# yebV Uncharacterized protein YebV in Escherichia coli

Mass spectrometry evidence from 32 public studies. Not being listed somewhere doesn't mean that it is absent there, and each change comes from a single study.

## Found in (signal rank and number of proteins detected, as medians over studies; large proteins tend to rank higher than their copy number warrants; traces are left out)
• cultured cells (Escherichia coli with Escherichia phage hildybeyeler)  rank 430 of 2400 (1 study)
• biofilm  rank 690 of 2100 (2 studies, 680 to 700)
• cultured cells  rank 740 of 2000 (24 studies, middle half 500 to 980)

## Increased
• Escherichia coli cells | pta mutant vs wild type | 1.7-fold (n=3)
• Escherichia coli BW25113 cultures carrying the pMW118 vector | ssrA deletion vs wild type, both with pMW118 vector | quantified only in ΔssrA (n=3)
• Escherichia coli clinical strain B36 cells | human serum vs RPMI medium, 2 h | 2.5-fold (n=6)
• Escherichia coli clinical strain MS14384 cells | human serum vs RPMI medium, 2 h | 2.2-fold (n=6)
• Escherichia coli K12 cells recovered from titanium discs after 24 h | nanopillar surface NW-850-5 vs smooth titanium control surface | 2.8-fold (n=3)
• Escherichia coli K-12 MG1655 cells grown in MOPS glucose minimal medium | aerobic vs anaerobic growth, wild type | 4.2-fold (n=3)
• Escherichia coli K-12 DH5α cells grown in M9LB medium | early stationary phase vs exponential phase | 3.5-fold (n=3)
• Escherichia coli K-12 MG1655 cultures | lon E240K suppressor vs rnpA49 parent, both at 30 C | 2.7-fold (n=2)
• Escherichia coli K-12 MG1655 cultures | lon E240K suppressor vs rnpA49 parent, both at 40 C | 4.3-fold (n=2)
• Escherichia coli K-12 MG1655 cultures | 5x rnpA49 amplification vs rnpA49 parent, both at 30 C | 1.6-fold (n=2)
• Escherichia coli K-12 MG1655 cultures | 5x rnpA49 amplification vs rnpA49 parent, both at 40 C | 2.2-fold (n=2)
• Escherichia coli BW25113 cells grown in Mueller Hinton broth, exponential phase | tolC ybjP double deletion vs wild type, exponential phase | 1.9-fold (n=3)

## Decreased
• Escherichia coli K-12 cells | editing-deficient IleRS vs wild-type IleRS, both with clpB deletion and valine added | 5-fold (n=4)
• Escherichia coli K-12 cells | editing-deficient IleRS vs wild-type IleRS, both with clpB deletion and norvaline added | 2.9-fold (n=4)
• Escherichia coli K-12 cells | valine added vs no addition, editing-deficient IleRS with clpB deletion | 3.8-fold (n=4)
• Escherichia coli K-12 cells | norvaline added vs no addition, editing-deficient IleRS with clpB deletion | 2.6-fold (n=4); this study has 2 more such comparisons
• Escherichia coli K-12 cells growing in LB | 90 min outgrowth vs stationary phase (0 min) | 27-fold (n=2)
• Escherichia coli K-12 MG1655 cells grown in Gutnick minimal medium and nitrogen-starved for 24 h | sdsR deletion vs wild type | 1.3-fold (n=3)
• Escherichia coli K-12 MG1655 cells grown in Gutnick minimal medium and nitrogen-starved for 24 h | hfq deletion vs wild type | 7.7-fold (n=3)
• Escherichia coli BW25113 cells grown anaerobically in LB with nitrate | 2,2'-dipyridyl (iron chelation) vs no chelator, in tusA deletion | 1.6-fold (n=3)
• engineered formatotrophic Escherichia coli K4 strains carrying the mevalonate pathway plasmid | K4M* strain vs K4e parental strain, during mevalonate production | 2.4-fold (n=4)
• engineered formatotrophic Escherichia coli K4 strains carrying the mevalonate pathway plasmid | evolved K4Me1 vs K4e parental strain, during mevalonate production | 3.9-fold (n=4)
• engineered formatotrophic Escherichia coli K4 strains carrying the mevalonate pathway plasmid | evolved K4Me2 vs K4e parental strain, during mevalonate production | 8.4-fold (n=4)
• engineered formatotrophic Escherichia coli K4 strains | K4M* strain vs K4e parental strain | 3.4-fold (n=3); this study has 2 more such comparisons
• Escherichia coli BLR(DE3) cells grown in Luria Bertani broth | stationary phase (22 h) vs exponential phase (3 h) | 5.2-fold (n=5)